# Apigenin 5-O-glucoside

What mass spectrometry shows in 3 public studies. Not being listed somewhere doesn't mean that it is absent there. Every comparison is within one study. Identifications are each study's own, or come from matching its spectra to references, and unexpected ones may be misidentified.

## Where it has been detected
- fruit (Eriobotrya japonica) | 1 study
- flag leaf (Oryza sativa) | 1 study
- leaf (Oryza sativa) | 1 study